## Stool metabolome of saline-infused mice after 11 Gy whole-body irradiation (negative mode)

Saline-infused control mice received 11 Gy of caesium-137 gamma rays in two fractions three hours apart, and their stool was compared with stool from saline-infused, unirradiated mice. At this dose the gut lining and the bone marrow are severely damaged, and both host cell turnover and the microbial community in the intestine change.

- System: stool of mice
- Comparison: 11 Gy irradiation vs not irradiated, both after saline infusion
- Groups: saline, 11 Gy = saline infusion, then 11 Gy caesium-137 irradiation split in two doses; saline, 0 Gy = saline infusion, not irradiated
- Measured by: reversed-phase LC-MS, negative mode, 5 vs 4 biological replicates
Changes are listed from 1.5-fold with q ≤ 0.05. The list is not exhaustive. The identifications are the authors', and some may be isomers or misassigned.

Of 96 compounds compared, 12 were higher and 18 lower in “saline, 11 Gy” than in “saline, 0 Gy”.

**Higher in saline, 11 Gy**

| compound | fold change | same direction in |
| --- | --- | --- |
| Dihomo-gamma-linolenic acid | 4.6x | 5/5 |
| Serotonin | 3.4x | 4/5 |
| Sphinganine 1-phosphate | 3.4x | 5/5 |
| Docosahexaenoic acid | 3x | 5/5 |
| 2-Oxoglutaramic acid | 2.6x | 5/5 |
| FA 20:4 | 2.6x | 5/5 |
| FA 18:3 | 2.5x | 5/5 |
| Linoleic acid | 2.4x | 5/5 |
| Adenine | 2.3x | 5/5 |
| Aspartic acid | 2.1x | 5/5 |
| trans-4-Hydroxyproline | 2.1x | 5/5 |
| Fumaric acid | 1.7x | 5/5 |

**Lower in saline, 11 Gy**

| compound | fold change | same direction in |
| --- | --- | --- |
| Glucose 6-phosphate or Glucose 1-phosphate or Fructose 6-phosphate | 1200x | 4/4 |
| 6-Phosphogluconolactone | 49x | 3/3 |
| dCMP | 41x | 5/5 |
| Sedoheptulose 1-phosphate | 37x | 5/5 |
| UMP | 26x | 5/5 |
| Phosphate | 25x | 5/5 |
| dTMP | 18x | 4/4 |
| 2-Phosphoglyceric acid or 3-Phosphoglyceric acid | 15x | 5/5 |
| Erythrose 4-phosphate | 11x | 5/5 |
| GMP | 5.1x | 5/5 |
| 5-Hydroxyindoleacetic acid | 4.5x | 5/5 |
| Pantetheine | 4.2x | 5/5 |
| Phosphoenolpyruvic acid | 3.9x | 5/5 |
| Hypoxanthine | 3.4x | 5/5 |
| Ascorbic acid | 2.7x | 5/5 |
| Picolinic acid | 2.6x | 5/5 |
| Glucose | 2.2x | 5/5 |
| Ribose | 1.7x | 5/5 |

Phosphorylated intermediates decrease together: hexose phosphates, 6-phosphogluconolactone, sedoheptulose 1-phosphate, erythrose 4-phosphate, 3-phosphoglycerate, phosphoenolpyruvate and nucleotide monophosphates (dCMP, UMP, dTMP, GMP). The very large folds most likely mean these fell close to detection limits, so their exact size is uncertain. Polyunsaturated fatty acids such as dihomo-gamma-linolenic acid, docosahexaenoic acid and arachidonic acid (FA 20:4) increase.